Title: Uncharacterized protein (RPS15) in Cavia porcellus

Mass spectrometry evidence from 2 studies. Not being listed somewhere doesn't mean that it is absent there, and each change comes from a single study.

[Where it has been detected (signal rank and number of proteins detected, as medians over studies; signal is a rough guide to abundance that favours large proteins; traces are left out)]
  sclera	no. 1900 of 6100 (1 study)
  retina	no. 2800 of 6600 (1 study)
  choroid	no. 3400 of 6700 (1 study)

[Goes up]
  left ventricle free wall of guinea pig hearts | aortic constriction plus isoproterenol heart failure vs sham control | 1.4× (n=4)